**GPRC5C G-protein coupled receptor family C group 5 member C, Homo sapiens**

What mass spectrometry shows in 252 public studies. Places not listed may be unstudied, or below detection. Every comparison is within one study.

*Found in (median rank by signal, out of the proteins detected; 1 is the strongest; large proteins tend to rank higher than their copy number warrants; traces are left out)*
bile: #250 of 2000 (2 studies, 220 to 290)
urine: #220 of 990 (12 studies, middle half 180 to 250)
sweat: #350 of 920 (2 studies, 340 to 360)
amniotic fluid: #630 of 1700 (2 studies, 440 to 820)
renal proximal tubular epithelial cells: #1300 of 7500 (1 study)
renal proximal tubular epithelial cells (Homo sapiens with BK polyomavirus): #1500 of 7500 (1 study)
Caki-2 cells: #1300 of 3300 (1 study)
proximal tubular epithelial cells: #1800 of 6400 (1 study)
Huh7 cells (Homo sapiens with SARS coronavirus): #2000 of 6500 (1 study)
tear fluid: #1200 of 2400 (3 studies, 880 to 1400)
Huh7 cells (Homo sapiens with MERS coronavirus): #2200 of 6900 (1 study)
Huh7 cells (Homo sapiens with Severe acute respiratory syndrome coronavirus 2): #2300 of 7600 (1 study)
hepatocyte-like cells: #1500 of 3300 (1 study)
Huh7 cells: #2300 of 7500 (8 studies, middle half 2100 to 2900)
small airway: #1400 of 2600 (1 study)
kidney cortex: #1900 of 4600 (2 studies, 1500 to 2300)
uterine fluid: #1400 of 2400 (1 study)
bile duct: #1900 of 4600 (1 study)
bronchoalveolar lavage fluid: #1300 of 1900 (2 studies, 1200 to 1300)
kidney tubules: #2100 of 5000 (1 study)
honeycomb cyst airway: #1900 of 3500 (1 study)
ovarian carcinoma: #2100 of 4400 (1 study)
SK-MEL-28 cells: #3400 of 11000 (1 study)
hepatic progenitor cells: #1900 of 3400 (1 study)
MCF7 and T47D cells: #2900 of 7400 (1 study)
A549 cells (Homo sapiens with Influenza A virus): #3300 of 8800 (2 studies, 2400 to 4200)
HCCLM3 cells: #2700 of 5800 (1 study)
RMG-1 cells: #1800 of 2500 (1 study)
iPSC-derived cardiomyocytes: #3300 of 8500 (2 studies, 3100 to 3500)
articular chondrocytes: #3100 of 7200 (1 study)
CaOV3 cells: #2600 of 5000 (1 study)
SKOV3-IP1 cells: #2900 of 6300 (1 study)
pancreatic duct-like organoids: #2400 of 4200 (1 study)
SW480 cells: #3200 of 7400 (6 studies, 2500 to 5500)
SNU-387 cells: #3000 of 6300 (2 studies, 2900 to 3100)
kidney: #2400 of 3900 (5 studies, 1400 to 2500)
A-498 cells: #2200 of 3300 (1 study)
iPSC-derived retinal pigment epithelium: #3400 of 7600 (1 study)
KBM-7 cells: #3400 of 7500 (1 study)
SW480 and SW620 cells: #2400 of 3700 (1 study)
PC-3 cells: #3200 of 6600 (8 studies, middle half 2500 to 3700)
C3A cells: #2400 of 3400 (1 study)
DAOY cells: #3400 of 7000 (1 study)
IGROV1 cells: #3000 of 5200 (1 study)
naive pluripotent stem cells: #2700 of 4300 (1 study)
metastatic pancreatic ductal adenocarcinoma tumor: #3500 of 7000 (1 study)
293T cells: #3600 of 7600 (1 study)
choroid plexus organoids: #3400 of 6300 (1 study)
293T cells (Homo sapiens with Severe acute respiratory syndrome coronavirus 2): #3700 of 7600 (1 study)
A549 cells: #3700 of 7400 (12 studies, middle half 2900 to 4300)
kidney tubulointerstitium: #3600 of 6800 (1 study)
trophoblast stem cells: #2900 of 4400 (1 study)
retinal pigment epithelium: #3600 of 7100 (1 study)
prostate cancer organoids: #3600 of 7100 (1 study)
Capan-2 cells: #3000 of 4900 (1 study)
HPAF-II cells: #3000 of 4900 (1 study)
tumor: #3400 of 6200 (1 study)
ovarian clear cell carcinoma cells: #3400 of 6100 (1 study)
liver: #3400 of 6000 (3 studies, 2500 to 3900)
induced hepatocytes: #3400 of 5900 (1 study)
embryoid bodies: #3100 of 4700 (1 study)
A549-ACE2 cells: #3400 of 5700 (1 study)
SNU-423 cells: #3600 of 6600 (1 study)
Caco-2 cells: #3900 of 7400 (1 study)
Caco-2 cells (Homo sapiens with Severe acute respiratory syndrome coronavirus 2): #3900 of 7400 (1 study)
iPSC-derived midbrain progenitor cells: #3700 of 6700 (1 study)
SW620 cells: #3800 of 6800 (3 studies, 3300 to 4800)
MCF10A cells: #3900 of 7200 (3 studies, 3600 to 6000)
MDA-MB-231 cells: #3600 of 6100 (8 studies, middle half 2300 to 4900)
AGS cells: #3800 of 6400 (2 studies, 3100 to 4400)
PANC-1 cells: #4100 of 7200 (2 studies, 3400 to 4700)
Hep3B2.1-7 cells: #3900 of 6600 (1 study)
gastric cancer cell lines: #4200 of 7500 (1 study)
HT-29 cells: #4400 of 8300 (4 studies, 2200 to 5800)
TT cells: #4300 of 8100 (1 study)
BT-20 cells: #4400 of 8100 (1 study)
H441 cells: #4300 of 7600 (1 study)
patient-derived tumoroids: #4000 of 6600 (1 study)
colon organoids: #4300 of 7400 (1 study)
NB1 cells: #4600 of 8300 (2 studies, 2800 to 6400)
hepatocytes: #3600 of 5200 (1 study)
T47D cells: #3900 of 5900 (3 studies, 1800 to 3900)
MCF-7 cells: #4500 of 7800 (7 studies, 3100 to 5400)
HepG2 cells: #4600 of 7800 (12 studies, middle half 3500 to 4700)
A549-ACE2 cells (Homo sapiens with Severe acute respiratory syndrome-related coronavirus): #3900 of 5700 (1 study)
iPSC-derived microglia: #4200 of 6500 (1 study)
LS180 cells: #5400 of 11000 (1 study)
liver metastasis: #4400 of 7000 (1 study)
sperm: #4400 of 6800 (2 studies, 3300 to 5500)
HEK293 cells: #4600 of 7300 (8 studies, middle half 3500 to 5100)
Calu-3 cells: #4700 of 7400 (2 studies, 4600 to 4800)
NCI-H660 cells: #5300 of 9500 (1 study)
cancer cell lines: #4500 of 6600 (1 study)
trophectoderm-like cells: #5100 of 8600 (1 study)
embryonic stem cells: #5200 of 8900 (1 study)
iPSC-derived dopaminergic neurons: #5200 of 8800 (1 study)
thoracic aorta: #4600 of 6800 (1 study)
COR-L24 cells: #5200 of 8500 (1 study)
colon goblet cells: #4600 of 6800 (1 study)
MFM223 and MDA-MB-231 cells: #4700 of 6900 (1 study)
Calu-3 cells (Homo sapiens with Severe acute respiratory syndrome coronavirus 2): #4900 of 7500 (2 studies, 4600 to 5100)
BT-549 cells: #4800 of 7000 (1 study)
kidney tubular epithelial cells: #5500 of 9200 (1 study)
HaCaT cells: #5300 of 8400 (1 study)
ovarian tumor: #5200 of 8100 (2 studies, 4900 to 5500)
Merkel cell carcinoma xenograft tumor (Homo sapiens with Mus musculus): #6100 of 11000 (1 study)
induced pluripotent stem cells: #5500 of 8700 (2 studies, 5100 to 5900)
MDA-MB-468 cells: #6200 of 11000 (1 study)
induced neurons: #5300 of 7600 (1 study)
SW1463 cells: #5600 of 8600 (1 study)
HCT116 cells: #5600 of 8500 (4 studies, 4600 to 6500)
K562 cells: #5400 of 7700 (1 study)
lung: #5900 of 8800 (1 study)

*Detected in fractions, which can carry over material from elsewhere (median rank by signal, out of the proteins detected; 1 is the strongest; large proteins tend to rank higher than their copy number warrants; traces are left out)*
amniotic fluid, extracellular vesicles: #41 of 3400 (3 studies, 33 to 100)
urine, extracellular vesicles: #46 of 1100 (11 studies, middle half 14 to 180)
PC-3 cells, extracellular vesicles: #56 of 830 (2 studies)
nasal epithelial cells, mucus: #260 of 4000 (1 study)
saliva, extracellular vesicles: #160 of 900 (2 studies, 100 to 210)
MIHA cells, extracellular vesicles: #230 of 1800 (1 study)
A549 cells, early endosomes (Homo sapiens with Influenza A virus): #480 of 7400 (1 study)
bronchial epithelial cells, mucus: #360 of 4000 (1 study)
HCT116 cells, membranes: #420 of 3800 (1 study)
A549 cells, late endosomes (Homo sapiens with Influenza A virus): #640 of 7200 (1 study)
ascites, extracellular vesicles: #310 of 1500 (1 study)
PANC-1 cells, extracellular vesicles: #570 of 2500 (1 study)
SW480 cells, extracellular vesicles: #520 of 2000 (1 study)
Kelly cells, plasma membrane: #720 of 3400 (1 study)
LAPC-4 cells, extracellular vesicles: #1100 of 5600 (1 study)
Huh7 cells, nucleus: #1100 of 4200 (1 study)
neuroblastoma xenograft, plasma membrane: #1300 of 4400 (1 study)

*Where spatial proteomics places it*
cytosol: A549 cells

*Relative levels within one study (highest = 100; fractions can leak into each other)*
kidney cancer cell lines 100, stomach cancer cell lines 84, ovary cancer cell lines 81, liver cancer cell lines 56, down to urinary tract cancer cells 14
HCC1419 cells 100, MDA-MB-157 cells 80, T47D cells 69, MCF7 cells 34, down to HCC38 cells 16
MDA-MB-453 cells 100, SUM185PE cells 58, HCC2157 cells 33, MDA-MB-468 cells 33, down to HCC1599 cells 15
embryoid bodies 100, embryonic stem cells 72, foreskin fibroblasts 26
TT cells 100, COR-L24 cells 66, KYSE-270 cells 34, SU.86.86 cells 27
PLC/PRF/5 cells 100, Huh7 cells 79, SNU-387 cells 78, Hep3B cells 53, down to PH5CH hepatocytes 19
PLC/PRF/5 cells 100, Huh7 cells 80, SNU-387 cells 78, Hep3B cells 53, down to PH5CM-LTb1 cells 11
NCI-H1437 cells culture medium 100, NCI-H1975 cells culture medium 24, NCI-H23 cells culture medium 24
fractions of neural stem cells: nucleus 100, whole 65, cytosol 49

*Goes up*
extracellular vesicles isolated from human amniotic fluid; term vs second trimester gestation: 2.1-fold (n=6)
differentiated epithelial cells of human colon organoids grown in vitro vs stem cells of human colon organoids grown in vitro; differentiated cells vs stem cells: 1.6-fold (n=3)
goblet cells of human colon organoids grown in vitro vs stem cells of human colon organoids grown in vitro; goblet cells vs stem cells: 1.8-fold (n=3)
cultured human cells (FamC set); Torin plus ATR inhibitor vs Torin alone: 2-fold (n=4)
cultured human cells (FamB set); Torin plus ATR inhibitor vs Torin alone: 1.9-fold (n=4)
cultured human cells; STM METTL3 inhibitor vs DMSO: 1.5-fold (n=4)
human Daoy medulloblastoma cells; LIN28B siRNA vs non-targeting control siRNA: 1.5-fold (n=3)
human DLD-1 colorectal cancer cells; WEHI-092 (10 µM, 6 h) vs DMSO: 1.6-fold (n=5)
human DLD-1 colorectal adenocarcinoma cells; WEHI-092 (6 h) vs DMSO: 1.6-fold (n=5)
embryoid bodies differentiated from human H9 embryonic stem cells vs human H9 embryonic stem cells; embryoid body differentiation vs undifferentiated stem cells: 1.6-fold (n=3)
embryoid bodies differentiated from human HS980 embryonic stem cells vs human HS980 embryonic stem cells; embryoid body differentiation vs undifferentiated stem cells: 1.3-fold (n=3)
human HCC827 lung adenocarcinoma cells; gefitinib-resistant HCC827/GR vs parental HCC827: 2.7-fold (n=3)
human HEK293 Flp-In T-REx cells with tetracycline-induced KRAS-APEX2 fusion; KRAS G12D vs wild-type KRAS expression: 1.7-fold (n=3)
human HEK293 Flp-In T-REx cells with tetracycline-induced KRAS-APEX2 fusion; KRAS G13D vs wild-type KRAS expression: 1.9-fold (n=3)
human HEK293 cells; COX6B1 knockout vs wild type: 1.7-fold (n=3)
human HEK293T cells; chronic heat stress 39 °C for 1 day vs 37 °C, wild type: 1.6-fold (n=3)
human HEK293T cells; chronic heat stress 39 °C for 4 days vs 37 °C, Hsp90β knockout: 2.9-fold (n=3)
human HL-60 clone 15 cells; sodium butyrate plus IL-5 (5 days) vs undifferentiated: 3.7-fold (n=4)
human HMC3 microglial cells; Torin2 (24 h) vs DMSO: 3-fold (n=3)
human HT29 colorectal cancer cells; PHD2 and GSTP1 double knockout vs control: 1.6-fold (n=3)
human HT-29 colorectal adenocarcinoma cells; 50 µM mitragynine (24 h) vs DMSO vehicle: 1.6-fold (n=5)
human Huh7 hepatoma cells; SARS-CoV infection (24 h) vs mock: 1.5-fold (n=3)
human Huh7 hepatoma cells; 10 mM FAC vs untreated: 1.5-fold (n=4)
human Huh7 hepatoma cells; 10 mM FAC with copper vs untreated: 1.9-fold (n=4)
induced hepatocytes differentiated from human iPSCs in culture vs human induced pluripotent stem cells; induced hepatocytes vs iPSCs, both control: 6.8-fold (n=5)
H9 human embryonic stem cells differentiating into induced neurons by NGN2 induction; day 1 vs day 0 of neuronal differentiation: 1.7-fold (n=2)
H9 human embryonic stem cells differentiating into induced neurons by NGN2 induction; day 2 vs day 0 of neuronal differentiation: 1.4-fold (n=2)
human induced pluripotent stem cells 201B7 vs human dermal fibroblasts HDF1388 in culture; iPSC 201B7 vs parental dermal fibroblasts: quantified only in iPSC (n=3)
human Ff-I01 iPSCs differentiated into hepatocyte-like cells in 2D culture; day 7 of differentiation vs day 0 iPSCs: 3.2-fold (n=3)
human Ff-I01 iPSCs differentiated into hepatocyte-like cells in 2D culture; day 9 of differentiation vs day 0 iPSCs: 2.4-fold (n=3)
human Ff-I01 iPSCs differentiated into hepatocyte-like cells in 2D culture; day 11 of differentiation vs day 0 iPSCs: 4.5-fold (n=3)
human Ff-I01 iPSCs differentiated into hepatocyte-like cells in 2D culture; day 13 of differentiation vs day 0 iPSCs: 7.1-fold (n=3); this study has 2 more such comparisons
human LNCaP cells; compound T (48 h) vs DMSO: 1.6-fold (n=3)
human MCF-7 breast cancer cells FACS-sorted from 3D spheroids; co-culture with neural progenitor cells vs spheroids alone: 1.7-fold (n=4)
human MCF7 breast cancer cells; long-term estrogen deprivation vs parental regular medium: 3-fold (n=3)
human NB1 neuroblastoma cells; ALKAL2 with lorlatinib vs ALKAL2 alone, 24 h: 1.3-fold (n=2)
pancreatic cells differentiated in vitro from human embryonic stem cell line HUES8; day 59 duct-like organoids vs day 13 pancreatic progenitors: 1.5-fold (n=3)
laser-microdissected cells from formalin-fixed prostate tissue of a patient with signet ring cell carcinoma; signet ring carcinoma cells vs non-cancerous epithelial cells: 3.5-fold (n=3)
human SW620 colorectal adenocarcinoma cells vs human SW480 colorectal adenocarcinoma cells; SW620 vs SW480 cells: 1.7-fold (n=3)
small extracellular vesicles from human triple-negative breast cancer cells; chloroquine vs untreated: 1.6-fold (n=3)
human naive pluripotent stem cells differentiated in 2D culture toward trophectoderm; 2% DMSO vs N2B27 medium without DMSO: 1.8-fold
human VL-17A cells (HepG2 derivative overexpressing alcohol dehydrogenase and CYP2E1); 100 mM ethanol for 48 h vs untreated: 2.2-fold (n=5)

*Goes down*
brain organoids derived from human induced pluripotent stem cells; prototypic OROV BeAn infection vs mock: 3.6-fold (n=3)
brain organoids derived from human induced pluripotent stem cells; novel reassortant OROV infection vs mock: 3-fold (n=3)
human HCCLM3 hepatocellular carcinoma cells; TGFB1 (10 ng/mL, 48 h) vs untreated: 1.5-fold (n=3)
human HCT116 colorectal cancer cells; BRG1 knockout after 8 months vs early time point: 1.4-fold (n=2)
human HEK293 cells; MFN2-FLAG re-expression vs MFN2 knockout: 1.7-fold (n=5)
human HEK293T cells; MARCHF6 knockout vs non-targeting control: 1.6-fold (n=3)
immature hepatocytes (day 16 of differentiation) derived from human embryonic stem cells; HNF4A DNA-binding domain deletion vs wild type, at day 16: 1.6-fold (n=4)
human HepG2 hepatoma cells; acetaminophen vs DMSO vehicle: 2.2-fold (n=3)
H9 human embryonic stem cells differentiating into induced neurons by NGN2 induction; day 6 vs day 0 of neuronal differentiation: 1.6-fold (n=2)
H9 human embryonic stem cells differentiating into induced neurons by NGN2 induction; day 8 vs day 0 of neuronal differentiation: 1.4-fold (n=2)
H9 human embryonic stem cells differentiating into induced neurons by NGN2 induction; day 10 vs day 0 of neuronal differentiation: 1.7-fold (n=2)
H9 human embryonic stem cells differentiating into induced neurons by NGN2 induction; day 12 vs day 0 of neuronal differentiation: 2.5-fold (n=2)
laser-microdissected inner epidermis (excluding stratum corneum) of human skin biopsies; lesional vs non-lesional skin of psoriasis patients: 1.8-fold (n=8)
human induced pluripotent stem cells differentiated into keratinocytes in culture; passage 0 vs day 17 of differentiation: 2.2-fold (n=5)
human KOLF2.1J iPSCs differentiated into neurons in culture; day 3 of neuronal differentiation vs undifferentiated iPSCs: 1.8-fold (n=5)
human LM3 hepatocellular carcinoma cells; MALAT1 knockdown vs negative control: quantified only in control (n=3)
early-stage non-small cell lung cancer tumours; squamous cell carcinoma vs adenocarcinoma: 2.1-fold (n=32)
early-stage non-small cell lung cancer tumours; large cell carcinoma vs adenocarcinoma: 2-fold (n=22)
extracellular vesicles secreted by human MOLM-14 acute myeloid leukemia cells; 100 nM crenolanib vs DMSO control: 1.8-fold (n=3)
extracellular vesicles secreted by human MOLM-14 acute myeloid leukemia cells; 10 nM crenolanib plus 50 nM HPI-1 vs DMSO control: 1.7-fold (n=3)
human NB1 neuroblastoma cells; ALKAL2 (24 h) vs untreated: 1.4-fold (n=2)
human NCI-H510 small cell lung cancer cells with doxycycline-inducible ONECUT2; ONECUT2 induction with doxycycline vs uninduced: 1.7-fold (n=4)
human pancreatic ductal adenocarcinoma cells; sotorasib (5 days) vs DMSO: 2.9-fold (n=3)
human induced pluripotent stem cell-derived retinal pigment epithelium monolayers; 12 h after enzymatic dissociation vs undissociated monolayer: 1.7-fold (n=3)
human induced pluripotent stem cell-derived retinal pigment epithelium monolayers; 48 h after enzymatic dissociation vs undissociated monolayer: 1.5-fold (n=3)
urine of adult people; CKD stage 5 vs healthy controls: 12-fold (n=6)
urine of adult people; CKD stage 5 vs CKD stage 1: 6.6-fold (n=9)
urine of people in living kidney transplantation; recipients 4 weeks after transplantation vs donors before transplantation: 2.6-fold (n=23)
urine of people in living kidney transplantation; recipients 1 year after transplantation vs donors before transplantation: 2.2-fold (n=4)

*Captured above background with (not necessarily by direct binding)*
PhastID proximity-labeling streptavidin pull-downs from human A549 cells; wild-type KRAS PhastID pull-down vs no-bait control: 26-fold (n=3)
PhastID proximity-labeling streptavidin pull-downs from human A549 cells; KRAS G12C PhastID pull-down vs no-bait control: 20-fold (n=3)
PhastID proximity-labeling streptavidin pull-downs from human A549 cells; KRAS G12D PhastID pull-down vs no-bait control: 20-fold (n=3)
PhastID proximity-labeling streptavidin pull-downs from human A549 cells; KRAS G12V PhastID pull-down vs no-bait control: 13-fold (n=3)
streptavidin pull-downs of biotinylated proteins from CD9-knockout human A549 lung epithelial cells; CD9-TurboID vs cytosolic TurboID, 30 min biotin: quantified only in CD9 uninfected 30 min (n=3)
streptavidin pull-downs of biotinylated proteins from CD9-knockout human A549 lung epithelial cells; CD9-TurboID vs cytosolic TurboID, 60 min biotin: quantified only in CD9 uninfected 60 min (n=3)
streptavidin pull-downs of biotinylated proteins from CD9-knockout human A549 lung epithelial cells; CD9-TurboID vs cytosolic TurboID, 240 min biotin: quantified only in CD9 uninfected 240 min (n=3)
BirA*-FLAG bait BioID streptavidin pull-downs from human Flp-In T-REx 293 cells; Kir2.1 wild-type BioID vs transmembrane control BioID: quantified only in Kir2.1 WT (n=3)
BirA*-FLAG bait BioID streptavidin pull-downs from human Flp-In T-REx 293 cells; Kir2.1 Δ314-315 mutant BioID vs transmembrane control BioID: quantified only in Kir2.1 mutant (n=3)
acyl-biotin exchange pull-downs from human HEK293T cells; with hydroxylamine vs without hydroxylamine: quantified only in with hydroxylamine (n=2)
anti-GFP pull-downs from human MCF-7 cells overexpressing GFP-tagged proteins vs anti-GFP pull-downs from human MCF-7 cells overexpressing GFP; GFP-TSPN6 pull-down vs GFP alone: quantified only in GFP-TSPN6 (n=4)
streptavidin pull-downs of newly synthesized extracellular matrix proteins from human NCI-H358 lung carcinoma cells grown in decellularized rat lung scaffolds; Ac4GalNAz-labelled pull-down vs vehicle (DMSO) pull-down: quantified only in scaffold Ac4GalNAz (n=3)
streptavidin pull-downs of newly synthesized extracellular matrix proteins from human NCI-H358 lung carcinoma cell tumoroids; Ac4GalNAz-labelled pull-down vs vehicle (DMSO) pull-down: 3.2-fold (n=4)

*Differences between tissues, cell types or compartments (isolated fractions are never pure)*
cortical brain tissue of healthy adult humans; isolated cerebral vessels vs bulk cortical tissue: 5.2-fold higher (n=4)
Homo sapiens; HepG2 cells vs PH5CH hepatocytes: 2-fold higher (n=3)
Homo sapiens; KURAMOCHI vs CAOV3 cells: 5.5-fold lower (n=6)
laser-microdissected formalin-fixed paraffin-embedded lung sections from people with idiopathic pulmonary fibrosis; blood vessels vs alveoli: 82-fold higher (n=3)
human neural stem cells; nucleus vs whole cell input: 1.5-fold higher (n=4)
human neural stem cells; nucleus vs cytosol: 2-fold higher (n=4)
human SW480 colorectal cancer cells; small extracellular vesicles vs cell lysate: quantified only in SW480 sEV (n=3)
human SW620 colorectal cancer cells; small extracellular vesicles vs cell lysate: quantified only in SW620 sEV (n=3)

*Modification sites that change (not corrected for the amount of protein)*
K352 ubiquitylation (GlyGly on lysine) (Q9NQ84): left atrial appendage tissue of patients undergoing cardiac valve surgery; atrial fibrillation vs sinus rhythm: 1.9-fold higher (n=3)
S335 phosphorylation (Q9NQ84): human PANC-1 pancreatic carcinoma cells; vvDD-IL2 vaccinia virus infection vs mock: 1.3-fold lower (n=4)
S344 phosphorylation (Q9NQ84): human retinal pigment epithelial cells; USP7 inhibitor (2 h) vs untreated: 2.3-fold higher (n=3)
S344 phosphorylation (Q9NQ84): human retinal pigment epithelial cells; USP7 inhibitor (4 h) vs untreated: 4.9-fold higher (n=2)
S344 phosphorylation (Q9NQ84): human retinal pigment epithelial cells; okadaic acid vs untreated: 3.4-fold higher (n=3)
S344 phosphorylation (Q9NQ84): human RPE-1 retinal pigment epithelial cells; DYRK1A(WT)-SFB overexpression vs parental: 2.6-fold higher (n=4)
S344 phosphorylation (Q9NQ84): human RPE-1 retinal pigment epithelial cells; kinase-dead DYRK1A(K188R)-SFB vs wild-type DYRK1A-SFB overexpression: 2.8-fold lower (n=4)
S383 phosphorylation (Q9NQ84): human HaCaT cells; 10% serum (10 min) vs untreated: 1.9-fold lower (n=4)
S383 phosphorylation (Q9NQ84): human ML-1 cells; 10% serum (10 min) vs untreated: 1.6-fold lower (n=4)
S383 phosphorylation (Q9NQ84): human RPE-1 retinal pigment epithelial cells; DYRK1A(WT)-SFB overexpression vs parental: 1.9-fold higher (n=4)
S383 phosphorylation (Q9NQ84): human RPE-1 retinal pigment epithelial cells; kinase-dead DYRK1A(K188R)-SFB vs wild-type DYRK1A-SFB overexpression: 1.8-fold lower (n=4)
S398 phosphorylation (Q9NQ84): human liver cancer cells; PIM3 overexpression vs control: 2.3-fold higher (n=3)
S403 phosphorylation (Q9NQ84): human HepG2 cells; 10% serum (10 min) vs untreated: 2.1-fold higher (n=4)
S403 phosphorylation (Q9NQ84): human ML-1 cells; 10% serum (10 min) vs untreated: 1.6-fold lower (n=4)
S431 phosphorylation (Q9NQ84): human liver cancer cells; PIM3 overexpression vs control: 2-fold higher (n=3)
T326 phosphorylation (Q9NQ84): human HaCaT cells; 10% serum (10 min) vs untreated: 2.2-fold higher (n=4)
T326 phosphorylation (Q9NQ84): human OE19 oesophageal adenocarcinoma cells; lapatinib (24 h) vs DMSO: 1.8-fold higher (n=3)
T326 phosphorylation (Q9NQ84): human PANC-1 pancreatic carcinoma cells; vvDD-IL2 vaccinia virus infection vs mock: 2.1-fold lower (n=4)
T423 phosphorylation (Q9NQ84): human RPE-1 retinal pigment epithelial cells; DYRK1A(WT)-SFB overexpression vs parental: 1.8-fold higher (n=4)
T423 phosphorylation (Q9NQ84): human RPE-1 retinal pigment epithelial cells; kinase-dead DYRK1A(K188R)-SFB vs wild-type DYRK1A-SFB overexpression: 1.7-fold lower (n=4)
Y324 phosphorylation (Q9NQ84): human K562 chronic myeloid leukemia cells and their imatinib-resistant derivative ImR; imatinib-resistant ImR vs parental K562, both drug-free: 5.8-fold lower (n=4)
Y324 phosphorylation (Q9NQ84): human SW620 colon cancer cells transduced with retroviral vectors; Src expression vs mock: 14-fold higher (n=2)
Y370 phosphotyrosine (Q9NQ84): orthotopic xenograft tumours of human HPAF-II pancreatic cancer cells in NSG mice; ETC-159 (56 h) vs vehicle: 1.6-fold higher (n=5)
Y387 phosphorylation (Q9NQ84): human MCF10A cells, confluent, 24 h after medium change; PTPRK knockout vs wild type: 1.7-fold higher (n=3)
Y387 phosphorylation (Q9NQ84): human SW620 colon cancer cells transduced with retroviral vectors; Src expression vs mock: 7.7-fold higher (n=2)
Y387 phosphotyrosine (Q9NQ84): orthotopic xenograft tumours of human HPAF-II pancreatic cancer cells in NSG mice; ETC-159 (56 h) vs vehicle: 2.5-fold higher (n=5)